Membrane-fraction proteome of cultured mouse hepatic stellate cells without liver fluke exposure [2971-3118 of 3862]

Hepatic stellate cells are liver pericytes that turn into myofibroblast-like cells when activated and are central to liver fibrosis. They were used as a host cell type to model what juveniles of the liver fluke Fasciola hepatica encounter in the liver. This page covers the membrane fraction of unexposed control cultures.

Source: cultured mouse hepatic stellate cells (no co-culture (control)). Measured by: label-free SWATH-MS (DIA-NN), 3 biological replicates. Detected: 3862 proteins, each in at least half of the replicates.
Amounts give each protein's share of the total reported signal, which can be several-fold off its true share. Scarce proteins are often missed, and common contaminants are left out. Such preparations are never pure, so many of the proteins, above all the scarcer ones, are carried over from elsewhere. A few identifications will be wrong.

| Rank | Gene | Protein id | Name | Amount (ppm) | Seen in | Usual location |
| --- | --- | --- | --- | --- | --- | --- |
| 2971 | Pum2 | Q80U58 | Pumilio homolog 2 | 18 | 3/3 | cytoplasm and cytoplasmic granule |
| 2972 | 9930111J21Rik1 | Q5SVP0 | RIKEN cDNA 9930111J21 gene 1 | 18 | 3/3 |  |
| 2973 | Syf2 | Q9D198 | Pre-mRNA-splicing factor SYF2 | 18 | 3/3 | nucleus |
| 2974 | Ufsp2 | Q99K23 | Ufm1-specific protease 2 | 18 | 3/3 | endoplasmic reticulum and cytoplasm |
| 2975 | Ppp6r3 | Q922D4 | Serine/threonine-protein phosphatase 6 regulatory subunit 3 | 18 | 3/3 | cytoplasm and nucleus |
| 2976 | Ppp2r5d | Q7TNL5 | Serine/threonine-protein phosphatase 2A 56 kDa regulatory subunit | 18 | 3/3 |  |
| 2977 | Zc3hav1 | D3Z5I1 |  | 18 | 3/3 |  |
| 2978 | Gtpbp10 | Q8K013 | GTP-binding protein 10 | 18 | 3/3 | nucleus and nucleolus |
| 2979 | Cope | O89079 | Coatomer subunit epsilon | 18 | 3/3 | cytoplasm and Golgi |
| 2980 | Lrrc8c | Q8R502 | Volume-regulated anion channel subunit LRRC8C | 18 | 3/3 | cell membrane and endoplasmic reticulum |
| 2981 | Smpd4 | Q6ZPR5 | Sphingomyelin phosphodiesterase 4 | 18 | 3/3 | endoplasmic reticulum and Golgi |
| 2982 | Anapc4 | Q91W96 | Anaphase-promoting complex subunit 4 | 18 | 3/3 | nucleus |
| 2983 | Sord | Q64442 | Sorbitol dehydrogenase | 18 | 3/3 | mitochondrion and cell projection |
| 2984 | Rbm6 | S4R1W5 | RNA binding motif protein 6 | 18 | 3/3 |  |
| 2985 | Glt8d1 | Q6NSU3 | Glycosyltransferase 8 domain-containing protein 1 | 18 | 3/3 | membrane |
| 2986 | Tapbp | Q9R233 | Tapasin | 18 | 3/3 | endoplasmic reticulum |
| 2987 | Mcmbp | Q8R3C0 | Mini-chromosome maintenance complex-binding protein | 18 | 3/3 | nucleus |
| 2988 | Ggcx | Q9QYC7 | Vitamin K-dependent gamma-carboxylase | 18 | 3/3 | endoplasmic reticulum |
| 2989 | Scfd2 | Q8BTY8 | Sec1 family domain-containing protein 2 | 18 | 3/3 |  |
| 2990 | Adgrl2 | Q8JZZ7 | Adhesion G protein-coupled receptor L2 | 18 | 3/3 | postsynaptic cell membrane |
| 2991 | Cyfip2/Cyfip1 | Q5SQX6 | Cytoplasmic FMR1-interacting protein 2 | 18 | 3/3 | cytoplasm and nucleus |
| 2992 | Pdzd8 | B9EJ80 | PDZ domain-containing protein 8 | 18 | 3/3 | endoplasmic reticulum |
| 2993 | Nans | Q99J77 | N-acetylneuraminate-9-phosphate synthase | 18 | 3/3 | cytoplasm |
| 2994 | Mterf4 | Q8BVN4 | Transcription termination factor 4, mitochondrial | 18 | 3/3 | mitochondrion |
| 2995 | Desi1 | Q9CQT7 | Desumoylating isopeptidase 1 | 18 | 2/3 | cytoplasm and nucleus |
| 2996 | Riox2 | Q8CD15 | Ribosomal oxygenase 2 | 18 | 3/3 | nucleus and nucleolus |
| 2997 | Q9D937 | Q9D937 | Uncharacterized protein C11orf98 homolog | 18 | 3/3 |  |
| 2998 | Golm2 | Q6P2L7 | Protein GOLM2 | 18 | 3/3 | membrane |
| 2999 | Bcap29 | Q61334 | B-cell receptor-associated protein 29 | 18 | 2/3 | endoplasmic reticulum |
| 3000 | Impa1 | O55023 | Inositol monophosphatase 1 | 18 | 3/3 | cytoplasm |
| 3001 | Tmem168 | Q91VX9 | Transmembrane protein 168 | 18 | 3/3 | nucleus |
| 3002 | Tinagl1 | Q99JR5 | Tubulointerstitial nephritis antigen-like | 18 | 3/3 | secreted |
| 3003 | Psmb8 | P28063 | Proteasome subunit beta type-8 | 18 | 3/3 | cytoplasm and nucleus |
| 3004 | Mfn1 | Q811U4 | Mitofusin-1 | 18 | 3/3 | mitochondrion |
| 3005 | Efemp2 | Q9WVJ9 | EGF-containing fibulin-like extracellular matrix protein 2 | 18 | 3/3 | secreted and extracellular space |
| 3006 | Gle1 | Q8R322 | mRNA export factor GLE1 | 18 | 3/3 | nucleus and cytoplasm |
| 3007 | Elmod2 | Q8BGF6 | ELMO domain-containing protein 2 | 18 | 3/3 |  |
| 3008 | Hmgb2 | P30681 | High mobility group protein B2 | 17 | 3/3 | nucleus and chromosome |
| 3009 | Heatr3 | Q8BQM4 | HEAT repeat-containing protein 3 | 17 | 3/3 |  |
| 3010 | Crk | Q64010 | Adapter molecule crk | 17 | 3/3 | cytoplasm and cell membrane |
| 3011 | Map2k1 | P31938 | Dual specificity mitogen-activated protein kinase kinase 1 | 17 | 3/3 | cytoplasm and cytoskeleton |
| 3012 | Qdpr | Q8BVI4 | Dihydropteridine reductase | 17 | 3/3 |  |
| 3013 | Tyw1 | Q8BJM7 | S-adenosyl-L-methionine-dependent tRNA 4-demethylwyosine synthase TYW1 | 17 | 3/3 |  |
| 3014 | Atp2c1 | Q80XR2 | Calcium-transporting ATPase type 2C member 1 | 17 | 3/3 | Golgi |
| 3015 | Clptm1l | Q8BXA5 | Lipid scramblase CLPTM1L | 17 | 3/3 | endoplasmic reticulum |
| 3016 | Epn2 | Q8CHU3 | Epsin-2 | 17 | 3/3 | cytoplasm |
| 3017 | Rrp8 | Q9DB85 | Ribosomal RNA-processing protein 8 | 17 | 3/3 | nucleus and nucleolus |
| 3018 | Slc35a1 | Q61420 | CMP-sialic acid transporter | 17 | 3/3 | Golgi |
| 3019 | Kdm2a | P59997 | Lysine-specific demethylase 2A | 17 | 3/3 | nucleus and nucleoplasm |
| 3020 | Dbr1 | Q923B1 | Lariat debranching enzyme | 17 | 2/3 | nucleus |
| 3021 | Coq3 | Q8BMS4 | Ubiquinone biosynthesis O-methyltransferase, mitochondrial | 17 | 3/3 | mitochondrion |
| 3022 | Camk2d | Q6PHZ2 | Calcium/calmodulin-dependent protein kinase type II subunit delta | 17 | 3/3 | cell membrane and sarcolemma |
| 3023 | Rcor1 | Q8CFE3 | REST corepressor 1 | 17 | 3/3 | nucleus |
| 3024 | Tbcd | Q8BYA0 | Tubulin-specific chaperone D | 17 | 3/3 | cell junction and tight junction |
| 3025 | Pgm1 | Q9D0F9 | Phosphoglucomutase-1 | 17 | 2/3 | cytoplasm |
| 3026 | Vps36 | Q91XD6 | Vacuolar protein-sorting-associated protein 36 | 17 | 3/3 | cytoplasm and endosome |
| 3027 | Utp23 | Q9CX11 | rRNA-processing protein UTP23 homolog | 17 | 3/3 | nucleus and nucleolus |
| 3028 | Wfs1 | P56695 | Wolframin | 17 | 3/3 | endoplasmic reticulum and cytoplasmic vesicle |
| 3029 | Gpd1l | Q3ULJ0 | Glycerol-3-phosphate dehydrogenase 1-like protein | 17 | 3/3 | cytoplasm |
| 3030 | Bet1l | O35153 | BET1-like protein | 17 | 3/3 | Golgi |
| 3031 | Abcf3 | Q8K268 | ATP-binding cassette sub-family F member 3 | 17 | 3/3 |  |
| 3032 | Fdps | Q920E5 | Farnesyl pyrophosphate synthase | 17 | 3/3 | cytoplasm |
| 3033 | Cep170 | Q6A065 | Centrosomal protein of 170 kDa | 17 | 3/3 | cytoplasm and cytoskeleton |
| 3034 | Flvcr1 | B2RXV4 | Choline/ethanolamine transporter FLVCR1 | 17 | 3/3 | cell membrane and mitochondrion |
| 3035 | Zc3h11a | Q6NZF1 | Zinc finger CCCH domain-containing protein 11A | 17 | 3/3 | nucleus |
| 3036 | Prkaca/Prkacb | P05132 | cAMP-dependent protein kinase catalytic subunit alpha | 17 | 3/3 | cytoplasm and cell membrane |
| 3037 | Akr1b8 | P45377 | Aldose reductase-related protein 2 | 17 | 3/3 | cytoplasm |
| 3038 | Eif4e2 | Q8BMB3 | Eukaryotic translation initiation factor 4E type 2 | 17 | 3/3 | cytoplasm and p-body |
| 3039 | Fdx2 | Q9CPW2 | Ferredoxin-2, mitochondrial | 17 | 3/3 | mitochondrion |
| 3040 | Ppp4c | P97470 | Serine/threonine-protein phosphatase 4 catalytic subunit | 17 | 3/3 | cytoplasm and nucleus |
| 3041 | Dynlt1 | P51807 | Dynein light chain Tctex-type 1 | 17 | 3/3 | Golgi and cytoplasm |
| 3042 | Drap1 | Q9D6N5 | Dr1-associated corepressor | 17 | 3/3 | nucleus |
| 3043 | Ptpmt1 | Q66GT5 | Phosphatidylglycerophosphatase and protein-tyrosine phosphatase 1 | 17 | 3/3 | mitochondrion |
| 3044 | Rida | P52760 | 2-iminobutanoate/2-iminopropanoate deaminase | 17 | 3/3 | cytoplasm and nucleus |
| 3045 | Ubr5 | Q80TP3 | E3 ubiquitin-protein ligase UBR5 | 17 | 2/3 | nucleus and cytoplasm |
| 3046 | Nploc4 | P60670 | Nuclear protein localization protein 4 homolog | 17 | 3/3 | cytoplasm and cytosol |
| 3047 | transcript=maker-scaffold10x_82_pilon-snap-gene-0.91-mRNA-1 | maker-scaffold10x_82_pilon-snap-gene-0.9 |  | 17 | 3/3 |  |
| 3048 | Mettl9 | Q9EPL4 | Protein-L-histidine N-pros-methyltransferase | 17 | 3/3 | endoplasmic reticulum and mitochondrion |
| 3049 | Ddx51 | Q6P9R1 | ATP-dependent RNA helicase DDX51 | 17 | 3/3 | nucleus and nucleolus |
| 3050 | Anxa7 | Q07076 | Annexin A7 | 17 | 3/3 |  |
| 3051 | Hspbp1 | Q99P31 | Hsp70-binding protein 1 | 17 | 3/3 |  |
| 3052 | Ccdc6 | D3YZP9 | Coiled-coil domain-containing protein 6 | 17 | 3/3 | cytoplasm and cytoskeleton |
| 3053 | Vangl1 | Q80Z96 | Vang-like protein 1 | 17 | 3/3 | cell membrane |
| 3054 | Pcdhgc3 | Q91XX1 | Protocadherin gamma-C3 | 17 | 3/3 |  |
| 3055 | Ccdc51 | Q3URS9 | Mitochondrial potassium channel | 17 | 3/3 | mitochondrion |
| 3056 | Snx16 | Q8C080 | Sorting nexin-16 | 17 | 3/3 | early endosome membrane and late endosome membrane |
| 3057 | Rad50 | P70388 | DNA repair protein RAD50 | 17 | 3/3 | nucleus and chromosome |
| 3058 | Erlec1 | Q8VEH8 | Endoplasmic reticulum lectin 1 | 17 | 3/3 | endoplasmic reticulum |
| 3059 | Mcat | Q8R3F5 | Malonyl-CoA-acyl carrier protein transacylase, mitochondrial | 17 | 3/3 | mitochondrion |
| 3060 | Slc12a9 | Q99MR3 | Solute carrier family 12 member 9 | 17 | 3/3 | cell membrane and lysosome |
| 3061 | Csrp2 | P97314 | Cysteine and glycine-rich protein 2 | 17 | 3/3 | nucleus |
| 3062 | Timp2 | P25785 | Metalloproteinase inhibitor 2 | 17 | 3/3 | secreted |
| 3063 | Pwp1 | Q99LL5 | Periodic tryptophan protein 1 homolog | 17 | 3/3 | nucleus and nucleolus |
| 3064 | Ric1 | Q69ZJ7 | Guanine nucleotide exchange factor subunit RIC1 | 17 | 3/3 | cytoplasm and cytosol |
| 3065 | Ppp2r2a | Q6P1F6 | Serine/threonine-protein phosphatase 2A 55 kDa regulatory subunit B alpha isoform | 16 | 3/3 |  |
| 3066 | Golim4 | Q8BXA1 | Golgi integral membrane protein 4 | 16 | 3/3 | Golgi and endosome membrane |
| 3067 | Ltbp1 | Q8CG19 | Latent-transforming growth factor beta-binding protein 1 | 16 | 3/3 | secreted and extracellular space |
| 3068 | Naf1 | Q3UMQ8 | H/ACA ribonucleoprotein complex non-core subunit NAF1 | 16 | 3/3 | cytoplasm and nucleus |
| 3069 | Prmt5 | Q8CIG8 | Protein arginine N-methyltransferase 5 | 16 | 3/3 | cytoplasm and nucleus |
| 3070 | Ubxn1 | Q922Y1 | UBX domain-containing protein 1 | 16 | 3/3 | cytoplasm |
| 3071 | Usp19 | Q3UJD6 | Ubiquitin carboxyl-terminal hydrolase 19 | 16 | 3/3 | endoplasmic reticulum |
| 3072 | Polr1g | Q76KJ5 | DNA-directed RNA polymerase I subunit RPA34 | 16 | 3/3 | nucleus and nucleolus |
| 3073 | Ythdf1 | P59326 | YTH domain-containing family protein 1 | 16 | 3/3 | cytoplasm and p-body |
| 3074 | Lrig1 | P70193 | Leucine-rich repeats and immunoglobulin-like domains protein 1 | 16 | 3/3 | cell membrane |
| 3075 | Asl | Q91YI0 | Argininosuccinate lyase | 16 | 3/3 |  |
| 3076 | Hsdl2 | Q2TPA8 | Hydroxysteroid dehydrogenase-like protein 2 | 16 | 3/3 | peroxisome and mitochondrion |
| 3077 | Naa10 | Q9QY36 | N-alpha-acetyltransferase 10 | 16 | 3/3 | cytoplasm and nucleus |
| 3078 | Kif1b | Q60575 | Kinesin-like protein KIF1B | 16 | 3/3 | cytoplasm and cytoskeleton |
| 3079 | Cdk11b | P24788 | Cyclin-dependent kinase 11B | 16 | 3/3 |  |
| 3080 | Klc1 | O88447 | Kinesin light chain 1 | 16 | 3/3 | cell projection and growth cone |
| 3081 | Dcn | P28654 | Decorin | 16 | 3/3 | secreted and extracellular space |
| 3082 | Mrpl57 | Q9CQF8 | Large ribosomal subunit protein mL63 | 16 | 3/3 | mitochondrion |
| 3083 | Cdk4 | P30285 | Cyclin-dependent kinase 4 | 16 | 3/3 | cytoplasm and nucleus |
| 3084 | Gigyf2 | Q6Y7W8 | GRB10-interacting GYF protein 2 | 16 | 3/3 |  |
| 3085 | Snap47 | Q8R570 | Synaptosomal-associated protein 47 | 16 | 3/3 | endomembrane system and cytoplasm |
| 3086 | Rap2a | Q80ZJ1 | Ras-related protein Rap-2a | 16 | 3/3 | midbody and cell projection |
| 3087 | Vps33a | Q9D2N9 | Vacuolar protein sorting-associated protein 33A | 16 | 3/3 | cytoplasmic vesicle and late endosome membrane |
| 3088 | Sdhaf2 | Q8C6I2 | Succinate dehydrogenase assembly factor 2, mitochondrial | 16 | 3/3 | mitochondrion |
| 3089 | Sap30bp | Q02614 | SAP30-binding protein | 16 | 3/3 | nucleus |
| 3090 | Adss2 | P46664 | Adenylosuccinate synthetase isozyme 2 | 16 | 3/3 | cytoplasm and mitochondrion |
| 3091 | Timm17b | Q9Z0V7 | Mitochondrial import inner membrane translocase subunit Tim17-B | 16 | 3/3 | mitochondrion |
| 3092 | Sec24d | Q6NXL1 | SEC24 homolog D, COPII coat complex component | 16 | 3/3 |  |
| 3093 | Cd2ap | Q9JLQ0 | CD2-associated protein | 16 | 3/3 | cytoplasm and cytoskeleton |
| 3094 | Kyat3 | Q71RI9 | Kynurenine--oxoglutarate transaminase 3 | 16 | 3/3 |  |
| 3095 | Apex1 | P28352 | DNA repair nuclease/redox regulator APEX1 | 16 | 3/3 | nucleus and nucleolus |
| 3096 | Prkcd | P28867 | Protein kinase C delta type | 16 | 3/3 | cytoplasm and perinuclear region |
| 3097 | Atg9a | Q68FE2 | Autophagy-related protein 9A | 16 | 3/3 | preautophagosomal structure membrane and cytoplasmic vesicle |
| 3098 | Ptgr1 | Q91YR9 | Prostaglandin reductase 1 | 16 | 3/3 | cytoplasm |
| 3099 | Mat2b | Q99LB6 | Methionine adenosyltransferase 2 subunit beta | 16 | 3/3 |  |
| 3100 | Gtf2b | P62915 | Transcription initiation factor IIB | 16 | 3/3 | nucleus and chromosome |
| 3101 | Dclk1 | Q9JLM8 | Serine/threonine-protein kinase DCLK1 | 16 | 3/3 |  |
| 3102 | Sin3a | Q60520 | Paired amphipathic helix protein Sin3a | 16 | 3/3 | nucleus and nucleolus |
| 3103 | Ubqln1 | Q8R317 | Ubiquilin-1 | 16 | 2/3 | nucleus and cytoplasm |
| 3104 | Ppil4 | Q9CXG3 | Peptidyl-prolyl cis-trans isomerase-like 4 | 16 | 3/3 | nucleus |
| 3105 | Urb2 | E9Q7L1 | URB2 ribosome biogenesis 2 homolog (S. cerevisiae) | 16 | 3/3 |  |
| 3106 | Nt5c | Q9JM14 | 5'(3')-deoxyribonucleotidase, cytosolic type | 16 | 3/3 | cytoplasm |
| 3107 | Ttll12 | Q3UDE2 | Tubulin--tyrosine ligase-like protein 12 | 16 | 3/3 | cytoplasm and midbody |
| 3108 | Dnajc17 | Q91WT4 | DnaJ homolog subfamily C member 17 | 16 | 3/3 | cytoplasm and nucleus |
| 3109 | Reps1 | O54916 | RalBP1-associated Eps domain-containing protein 1 | 16 | 3/3 | membrane and clathrin-coated pit |
| 3110 | Txndc17 | Q9CQM5 | Thioredoxin domain-containing protein 17 | 16 | 3/3 | cytoplasm |
| 3111 | Ttc1 | Q91Z38 | Tetratricopeptide repeat protein 1 | 16 | 2/3 |  |
| 3112 | Sumf1 | Q8R0F3 | Formylglycine-generating enzyme | 16 | 3/3 | endoplasmic reticulum |
| 3113 | Nudt9 | Q8BVU5 | ADP-ribose pyrophosphatase, mitochondrial | 16 | 3/3 | mitochondrion |
| 3114 | Fdft1 | P53798 | Squalene synthase | 16 | 3/3 | endoplasmic reticulum |
| 3115 | Osgep | Q8BWU5 | tRNA N6-adenosine threonylcarbamoyltransferase | 16 | 2/3 | cytoplasm and nucleus |
| 3116 | Ptpn23 | Q6PB44 | Tyrosine-protein phosphatase non-receptor type 23 | 16 | 3/3 | nucleus and cytoplasm |
| 3117 | Arl3 | Q9WUL7 | ADP-ribosylation factor-like protein 3 | 16 | 3/3 | Golgi and cytoplasm |
| 3118 | Lxn | P70202 | Latexin | 16 | 3/3 | cytoplasm |